Title: Mus musculus D-aspartate oxidase (Ddo)

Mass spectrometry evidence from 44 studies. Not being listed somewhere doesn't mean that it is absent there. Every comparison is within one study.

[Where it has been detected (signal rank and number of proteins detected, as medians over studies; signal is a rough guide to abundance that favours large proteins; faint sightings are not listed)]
- stomach [rank 1200 of 7700 (1 study)]
- subcutaneous adipose tissue [rank 1600 of 8700 (1 study)]
- intestine [rank 1600 of 8000 (1 study)]
- visceral adipose tissue [rank 2300 of 8700 (1 study)]
- soleus muscle [rank 2300 of 5000 (3 studies, 2200 to 2900)]
- heart left ventricle [rank 2500 of 5100 (2 studies, 1800 to 3200)]
- adipose tissue [rank 2900 of 6500 (1 study)]
- kidney [rank 3000 of 6000 (11 studies, middle half 2500 to 3300)]
- cardiomyocytes [rank 2900 of 5500 (1 study)]
- brown adipose tissue [rank 3000 of 6000 (4 studies, 300 to 4100)]
- liver [rank 3400 of 7400 (5 studies, 1200 to 5900)]
- heart [rank 2900 of 4900 (7 studies, 2600 to 4300)]
- right ventricle [rank 3000 of 4900 (3 studies, 1900 to 3300)]
- astrocytes [rank 3700 of 6800 (2 studies, 3100 to 4200)]
- kidney tubules [rank 3500 of 6100 (2 studies)]
- left ventricle [rank 3200 of 4900 (3 studies, 2100 to 3700)]
- brain [rank 5700 of 9900 (1 study)]
- hippocampus [rank 4800 of 6800 (1 study)]

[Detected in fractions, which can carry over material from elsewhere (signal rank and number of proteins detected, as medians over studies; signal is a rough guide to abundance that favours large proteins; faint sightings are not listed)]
- heart left ventricle, soluble fraction [rank 1600 of 5500 (1 study)]

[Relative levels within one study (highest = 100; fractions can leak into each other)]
- kidney 100, brain 11, liver 11
- kidney 100, liver 60, brain 28

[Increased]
- brown adipose tissue of mice; Emc3 knockout vs floxed control: 4.3× (n=3)
- NP-40 soluble fraction of left ventricles of 14-17 week old mice; Rbm20 P635L knock-in vs wild type: 1.6× (n=6)
- NP-40 soluble fraction of left ventricles of 14-17 week old mice; Rbm20 R636Q knock-in vs wild type: 1.5× (n=6)
- kidney of C57BL/6J mice; 4 weeks vs 1 week of age: 5.3× (n=10)
- left ventricle of young adult female C57BL/6JArc mice; polypharmacy vs control, young females: 1.8× (n=5)
- left ventricle of old female C57BL/6JArc mice; polypharmacy vs control, old females: 1.7× (n=5)
- left ventricle of old male C57BL/6JArc mice; polypharmacy vs control, old males: 1.9× (n=7)
- ultrapure mitochondria isolated from liver of adult male C57BL/6N mice on a chow diet; IMT vs vehicle, both on a chow diet: 2.5× (n=3)
- subcutaneous white adipose tissue of male C57BL/6J mice; cold (5 °C) vs thermoneutral (30 °C), 3 weeks: 4.7× (n=5)

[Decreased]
- kidney of adult mice; unilateral ureteral obstruction vs sham operation: quantified only in Sham (n=5)
- kidney of male mice; ischemia-reperfusion injury vs sham, both on control diet: 1.6× (n=3)
- mitochondria isolated from liver of adult C3H/HeJ mice; DEN-induced tumor vs saline-treated liver: 4.6× (n=8)
- livers of adult female mice after 24 h fasting; hepatocyte Tsc1 knockout with RagA GTP vs wild type: 1.5× (n=4)

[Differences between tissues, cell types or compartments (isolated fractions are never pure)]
- Mus musculus; kidney vs brain: 8.6× higher (n=2)
- Mus musculus; kidney vs brain: 3.5× higher (n=2)
- Mus musculus nuclear extract; kidney vs liver, ZT4: 2.2× higher (n=3)
- Mus musculus nuclear extract; kidney vs liver, ZT7: 4.2× higher (n=3)
- Mus musculus nuclear extract; kidney vs liver, ZT10: 3.5× higher (n=3)
- Mus musculus; liver vs brain: 2.1× higher (n=2)
- heart tissue of mice; right atrium vs right ventricle: 2.2× lower (n=3)